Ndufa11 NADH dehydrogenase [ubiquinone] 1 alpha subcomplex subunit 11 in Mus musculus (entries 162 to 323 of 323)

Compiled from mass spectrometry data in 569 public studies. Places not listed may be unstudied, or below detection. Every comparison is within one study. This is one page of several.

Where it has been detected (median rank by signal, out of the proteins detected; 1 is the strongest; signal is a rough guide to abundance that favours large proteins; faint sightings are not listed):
* KPK cells	#2200 of 3700 (1 study)
* AML cells	#2800 of 5600 (1 study)
* CD4+ T cells	#3100 of 6600 (6 studies, 1600 to 3600)
* pericytes	#2700 of 5000 (1 study)
* cytotoxic T cells	#3100 of 6600 (5 studies, 2900 to 4200)
* activated B cells	#3400 of 7800 (2 studies, 3000 to 3800)
* ventral tegmental area	#2200 of 3200 (1 study)
* cortical neurons (Mus musculus with West Nile virus)	#2700 of 4800 (1 study)
* GT1-7 cells	#2400 of 3700 (1 study)
* somites	#3500 of 7500 (1 study)
* spinal cord stem cell cultures	#2800 of 4900 (1 study)
* dentate gyrus granule cell layer	#2500 of 3700 (1 study)
* anterior presomitic mesoderm	#3600 of 7500 (1 study)
* blastocyst	#2700 of 4200 (1 study)
* calvaria	#2900 of 4600 (1 study)
* spinal cord neural stem cells	#3100 of 5400 (1 study)
* C2C12 cells	#3700 of 7200 (1 study)
* podocytes	#3200 of 5500 (2 studies, 2300 to 4200)
* sciatic nerve	#3700 of 7000 (3 studies, 1800 to 4400)
* preMegE bone marrow progenitors	#2900 of 4200 (1 study)
* mIMCD-3 cells	#3000 of 4700 (1 study)
* late 1-cell embryo	#3200 of 5200 (2 studies, 2900 to 3600)
* preosteoclasts	#3300 of 5600 (1 study)
* embryonic cerebral cortex	#3500 of 6200 (2 studies, 3500 to 3600)
* posterior presomitic mesoderm	#3900 of 7400 (1 study)
* B16 cells	#3400 of 5600 (1 study)
* cancer-associated fibroblasts	#3500 of 5500 (1 study)
* Ba/F3 cells	#3500 of 5300 (2 studies, 3100 to 3800)
* bEnd.3 cells	#3500 of 5300 (2 studies, 3400 to 3700)
* MutuDC cells	#3900 of 6400 (1 study)
* IMG microglial cells	#4300 of 7700 (2 studies, 3400 to 5300)
* Th2 cells	#4100 of 7100 (1 study)
* gastruloids	#3700 of 5500 (1 study)
* head	#4000 of 5800 (1 study)
* pancreatic cancer cells	#4400 of 7100 (1 study)
* CGR8 cells	#4100 of 6000 (1 study)
* T cells	#4400 of 6800 (2 studies, 3900 to 4900)
* bone marrow inflammatory monocytes	#4500 of 6700 (1 study)
* B16-F10 cells	#4800 of 7400 (1 study)
* fibroblasts	#5100 of 7900 (1 study)

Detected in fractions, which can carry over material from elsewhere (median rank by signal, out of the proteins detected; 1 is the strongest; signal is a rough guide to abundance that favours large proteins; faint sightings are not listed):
* heart, mitochondria	#110 of 1300 (9 studies, middle half 69 to 160)
* brain and spinal cord, myelin	#270 of 4400 (1 study)
* heart, membranes	#280 of 3800 (2 studies, 230 to 320)
* heart, integral membranes	#160 of 1100 (1 study)
* inferior colliculus, synaptosome-enriched P2 fraction	#350 of 4700 (1 study)
* kidney tubular epithelial cells, mitochondria	#200 of 1400 (1 study)
* brain, mitochondria	#360 of 2400 (3 studies, 27 to 800)
* kidney, extracted fraction	#360 of 2300 (1 study)
* striatum, synaptic membranes	#410 of 2700 (2 studies, 380 to 440)
* brown adipose tissue, mitochondria	#260 of 1100 (2 studies, 240 to 290)
* hippocampus, autophagic vesicles	#360 of 1800 (1 study)
* retina, membranes	#280 of 1100 (1 study)
* kidney, integral membranes	#390 of 1700 (1 study)
* brain microvessels, microvascular fragments	#900 of 9100 (1 study)
* brain, extracellular vesicles	#350 of 1300 (1 study)
* prefrontal cortex, synaptic membranes	#540 of 3100 (1 study)
* synaptosomes	#540 of 3000 (1 study)
* hippocampus, P2 membrane fraction	#540 of 2900 (1 study)
* kidney, mitochondria	#410 of 1600 (1 study)
* cerebral cortex, synaptosomes	#960 of 8100 (1 study)
* hippocampus, synaptosomes	#760 of 5000 (3 studies, 550 to 1400)
* hippocampus, synaptic membranes	#590 of 2900 (1 study)
* liver, cytoplasm	#890 of 6600 (1 study)
* skeletal muscle, soluble fraction	#610 of 3100 (1 study)
* frontal cortex, synaptosomes	#600 of 3000 (1 study)
* cerebellum, synaptic membranes	#630 of 3000 (1 study)
* striatum, synaptosomes	#1000 of 7800 (1 study)
* skeletal muscle, insoluble fraction	#500 of 1800 (1 study)
* liver, mitochondria	#650 of 2200 (1 study)
* retina photoreceptor segments, photoreceptor segments	#780 of 3000 (1 study)
* liver, membranes	#900 of 3500 (1 study)
* C2C12 cells, nucleus	#1400 of 5800 (1 study)
* cortical neuron soma, soma	#1700 of 5800 (1 study)
* bone marrow, membranes	#2400 of 8900 (1 study)

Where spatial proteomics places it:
* mitochondrion	E14TG2a cells

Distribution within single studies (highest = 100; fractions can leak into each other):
* kidney 100, lung 62, thymus 25, spleen 17
* BV-2 cells 100, microglia 49, cultured microglia 26
* heart 100, stomach 48, skeletal muscle 39, brain 38, down to small intestine 3
* dorsal spinal cord 100, dorsal root ganglion 36, paw skin 29, sciatic nerve 11
* fractions of 4T1 cells: motile vesicles 100, 2800 g pellet 69, blebbisomes 68, large extracellular vesicles 18, down to small extracellular vesicles 3

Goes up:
* whole aorta of Srf-floxed mice treated with tamoxifen; smooth muscle Srf knockout vs Cre-negative control: 1.7x (n=6)
* biceps femoris muscle of young mice; voluntary wheel running vs sedentary, male mice at ZT4: 1.5x (n=3)
* brain of C57BL/6J mice; 4 weeks vs 1 week of age: 2.6x (n=9)
* C2C12 mouse myoblast cells; Zbed6 knockout vs wild type: 2.5x
* mouse embryonic fibroblasts and early iPSC colonies during reprogramming with Yamanaka factors; CYLD-deficient vs wild-type, day 3 of reprogramming: 2.4x (n=3)
* mouse embryonic fibroblasts and early iPSC colonies during reprogramming with Yamanaka factors; CYLD-deficient vs wild-type, day 4 of reprogramming: 2.4x (n=3)
* kidney of C57BL/6J mice; 4 weeks vs 1 week of age: 3x (n=10)
* whole lenses of postnatal day 1 C57BL/6J mice vs whole lenses of embryonic day 15.5 C57BL/6J mice; postnatal day 1 vs embryonic day 15.5, wild type: 1.6x (n=3)
* whole lenses of postnatal day 30 C57BL/6J mice vs whole lenses of postnatal day 1 C57BL/6J mice; postnatal day 30 vs postnatal day 1, wild type: 2.2x (n=3)
* quiescent primary lung fibroblasts from mice, grown to confluence in culture; 450 mOsm/l medium vs 350 mOsm/l control, both at 37 °C: 1.5x (n=2)
* oocyte-like cells (mini-oocytes) induced in culture from mouse embryonic stem cells vs fully grown oocytes collected from ovaries of mice; 4F mini-oocytes (day 21) vs in vivo fully grown oocytes: 1.8x (n=3)
* sorted male germ cells from mouse testis; zygotene vs leptotene spermatocytes: 2.4x (n=3)
* subcutaneous white adipose tissue of male C57BL/6J mice; cold (5 °C) vs thermoneutral (30 °C), 3 weeks: 4.2x (n=5)
* triceps muscle of mice; exercise training vs sedentary: 2x (n=5)

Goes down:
* splenic CD23+ B cells from mice, purified and stimulated in vitro; TLR9 ligand added vs none, in Rock1 knockout B cells stimulated with anti-IgM and anti-CD40: 1.4x (n=4)
* B cells purified from lymph nodes of adult C57BL/6 mice; anti-CD40 (40 h) vs naive: 1.6x (n=3)
* B cells purified from lymph nodes of adult C57BL/6 mice; anti-CD40 + IL-4 (40 h) vs naive: 1.7x (n=3)
* B cells purified from lymph nodes of adult C57BL/6 mice; anti-IgM (40 h) vs naive: 1.7x (n=3)
* B cells purified from lymph nodes of adult C57BL/6 mice; anti-IgM + anti-CD40 (40 h) vs naive: 2.2x (n=3); this study has 2 more such comparisons
* brown adipose tissue of adult mice; germline Ucp1 knockout vs wild type: 2x (n=8)
* CD8+ T cells from wild-type mice; CD3/CD28 stimulation for 48 h vs not stimulated, Foxk1 knockout: 1.5x (n=4)
* isolated colonic epithelial cells of mice; epithelial Dhps deletion vs floxed control, both infected with Citrobacter rodentium: 1.7x (n=3)
* EpCAM+ colonic epithelial cells sorted from distal colon of C57BL/6 mice; CRM12 C. rodentium-attached cells (6 dpi) vs uninfected: 1.6x (n=3)
* in vitro activated cytotoxic T lymphocytes from mouse, maintained in IL-2; Usp30 knockout vs wild type, IL-2 maintained: 4.7x (n=4)
* in vitro activated cytotoxic T lymphocytes from mouse, maintained in IL-2; Usp30 knockout vs wild type, both restimulated with anti-CD3 for 4.5 h: 3.8x (n=4)
* in vitro activated cytotoxic T lymphocytes from mouse, maintained in IL-2; Usp30 knockout vs wild type, both restimulated with anti-CD3 for 4.5 h plus cycloheximide: 5.7x (n=4)
* in vitro activated cytotoxic T lymphocytes from mouse, maintained in IL-2; cycloheximide vs none, during 4.5 h anti-CD3 restimulation, Usp30 knockout: 1.6x (n=4)
* distal colon of mice; treated vs untreated: 1.6x (n=8)
* duodenum of adult MCPT5Cre x ST2f/f mast cell ST2 conditional knockout mice; Hpb infection (day 14) vs naive, in mast cell ST2 cKO mice: 1.5x (n=4)
* mouse embryonic fibroblasts and early iPSC colonies during reprogramming with Yamanaka factors; day 3 vs day 0 of reprogramming, wild-type: 2.3x (n=3)
* mouse embryonic fibroblasts; 1.5 mM IMT (48 h) vs untreated control: 2x (n=4)
* mouse E14Tg2a embryonic stem cells; serum/LIF steady state vs 2iL ground state: 1.9x (n=3)
* mouse E14Tg2a embryonic stem cells; epiblast-like stem cells (72 h) vs 2iL ground state: 1.6x (n=3)
* mouse E14Tg2a embryonic stem cells; 2iL to serum/LIF for 1 day vs 2iL: 1.5x (n=3)
* mouse E14Tg2a embryonic stem cells; 2iL to serum/LIF for 7 days vs 2iL: 1.8x (n=3)
* epiblast-like cells differentiated for 48 h from mouse J1 embryonic stem cells vs naive mouse J1 embryonic stem cells cultured in 2i/LIF; epiblast-like cells (48 h differentiation) vs naive embryonic stem cells, both wild type: 1.5x (n=3)
* medium conditioned for 24 h by gonadal white adipose tissue adipocytes from high-fat-diet-fed mice; medium from Atg7 knockout adipocytes vs medium from wild type adipocytes, both on high-fat diet: 3.4x (n=4)
* ultrapure mitochondria isolated from hearts of 11-week-old mice; Ssbp1 knockout vs control: 4x (n=5)
* ultrapure mitochondria isolated from hearts of 17-week-old mice; Ssbp1 knockout vs control: 5.5x (n=5)
* heart tissue of mice; heterozygous Chchd10 mutant knock-in vs wild type: 2.4x (n=4)
* Percoll-purified mitochondria from hearts of mice; Polrmt knockout vs control: 3.7x (n=9)
* Percoll-purified mitochondria from hearts of mice; Tfam knockout vs control: 5.6x (n=2)
* Percoll-purified mitochondria from hearts of mice; Mterf4 knockout vs control: 8.1x (n=4)
* Percoll-purified mitochondria from hearts of mice; Lrpprc knockout vs control: 2x (n=3)
* Percoll-purified mitochondria from hearts of mice; Twnk knockout vs control: 2.3x (n=3)
* Percoll-purified heart mitochondria of 12-week-old C57BL/6N mice; Slirp knockout vs wild type: 1.8x (n=5)
* heart tissue of mice; Barth syndrome model vs wild type, both given solvent: 2.7x (n=3)
* NP-40 soluble fraction of left ventricles of 14-17 week old mice; Rbm20 P635L knock-in vs wild type: 1.4x (n=6)
* NP-40 soluble fraction of left ventricles of 14-17 week old mice; Rbm20 R636Q knock-in vs wild type: 1.5x (n=6)
* left ventricular heart tissue of mice with cardiomyocyte-selective Rhot1/2 deletion or controls; cardiomyocyte Rhot1/2 knockout vs control, at 4 weeks of age: 1.4x (n=6)
* neutrophils differentiated from mouse Hoxb8 cells for 4 days vs mouse Hoxb8 cell-derived progenitors, before differentiation; day 4 neutrophils vs day 0 progenitors, control cells: 1.6x (n=3)
* immortalized adult-derived mouse microglial (IMG) cells; LPS (24 h) vs untreated, in wild type cells: 1.9x (n=3)
* kidney of adult mice; unilateral ureteral obstruction vs sham operation: 5x (n=5)
* mitochondria isolated from liver of adult C3H/HeJ mice; DEN-induced tumor vs saline-treated liver: 1.5x (n=8)
* mitochondria isolated from liver of adult C3H/HeJ mice; DEN-induced tumor vs nontumor tissue of DEN-treated mice: 2x (n=9)
* liver of adult C57BL/6 mice; NRF1 knockout vs control: 1.9x (n=12)
* liver tissue of adult male C57BL/6N mice on a chow diet; IMT vs vehicle, both on a chow diet: 2.8x (n=3)
* liver tissue of adult male C57BL/6N mice on a high-fat diet; IMT vs vehicle, both on a high-fat diet: 2.7x (n=3)
* ultrapure mitochondria isolated from liver of adult male C57BL/6N mice on a chow diet; IMT vs vehicle, both on a chow diet: 2.2x (n=3)
* ultrapure mitochondria isolated from liver of adult male C57BL/6N mice on a high-fat diet; IMT vs vehicle, both on a high-fat diet: 2.6x (n=3)
* livers of adult female mice after 24 h fasting; hepatocyte Tsc1 knockout with RagA GTP vs wild type: 1.3x (n=4)
* peptidisc membrane protein library from liver of mice; high-fat diet with ethanol in drinking water vs untreated: 1.8x (n=3)
* liver of mice; liver-specific Lonp1 knockout vs wild type: 3.2x (n=3)
* right ventricle of mice; Pkp2 conditional knockout vs control: 1.7x (n=5)
* skeletal muscle of C57BL/6N mice; CAG-TFAM overexpression vs control: 4.1x (n=4)
* synaptic membrane fraction from striatum of mice; glutamatergic neuron-specific Fbxo7 knockout vs wild type: 18x (n=3)

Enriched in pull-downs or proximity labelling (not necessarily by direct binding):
* streptavidin pull-downs of biotinylated proteins from isolated cortical blood vessels of adult mice with astrocyte-specific AAV expression; astrocyte TurboID endfoot pull-down vs tdTomato control pull-down, both PBS-injected: quantified only in TurboID PBS (n=3)
* streptavidin pull-downs of biotinylated proteins from isolated cortical blood vessels of adult mice with astrocyte-specific AAV expression; astrocyte TurboID endfoot pull-down vs tdTomato control pull-down, both LPS-injected: quantified only in TurboID LPS (n=3)
* biotinylated proteins captured from hippocampal CA1 pyramidal neurons of mice; PSD95 intrabody-TurboID vs control TurboID, AppNL-G-F mice, 1 month: 2.8x (n=4)
* streptavidin pull-downs of APEX2-biotinylated proteins from the striatum of adult mice with Anxa1-Cre-targeted dopamine axons; Anxa1-Cre APEX2 pull-down vs Cre-negative control, Lrrk2 G2019S vehicle: 200x (n=3)

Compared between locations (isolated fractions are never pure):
* extracellular vesicles from mouse 4T1 breast cancer cells; MoVes vs small EVs: 42x higher (n=3)
* extracellular vesicles from mouse 4T1 breast cancer cells; MoVes vs large EVs: 4.8x higher (n=3)
* Mus musculus; isolated brain endothelial cells vs full brain tissue: 1.9x lower (n=4)
* Mus musculus; dorsal spinal cord vs dorsal root ganglia: 2.6x higher (n=6)
* Mus musculus; heart vs skeletal muscle: 1.6x higher (n=4)
* Mus musculus nuclear extract; kidney vs liver, ZT7: 2.8x higher (n=3)
* Mus musculus nuclear extract; kidney vs liver, ZT10: 2.7x higher (n=3)
* Mus musculus; lung vs kidney: 1.8x lower (n=3)
* Mus musculus membranes; lung vs liver: 1.7x lower (n=3)
* Mus musculus; outer nuclear layer vs photoreceptor segments, in control mice: 3.8x lower (n=6)
* heart tissue of mice; right atrium vs right ventricle: 1.6x lower (n=3)
* Mus musculus; epithelial cell-enriched fraction vs whole jejunum tissue: 1.6x higher (n=9)